# NDRG2, Protein NDRG2, Equus caballus [A0A5F5PPS4]

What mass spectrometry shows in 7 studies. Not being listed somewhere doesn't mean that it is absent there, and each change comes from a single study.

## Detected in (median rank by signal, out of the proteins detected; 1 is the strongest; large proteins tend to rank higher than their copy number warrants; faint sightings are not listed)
  left ventricle [rank 280 of 3600 (2 studies, 260 to 290)]
  right ventricle [rank 330 of 4600 (1 study)]
  right atrium [rank 370 of 3900 (2 studies, 330 to 400)]
  left atrium [rank 470 of 3100 (3 studies, 350 to 520)]
  superficial digital flexor tendon [rank 1400 of 4600 (1 study)]
  endometrium [rank 980 of 2000 (1 study)]
  common digital extensor tendon [rank 1500 of 3800 (1 study)]
  articular cartilage [rank 1300 of 3000 (1 study)]
  deep digital flexor tendon [rank 1600 of 3900 (1 study)]
  myofibroblasts [rank 1600 of 3200 (1 study)]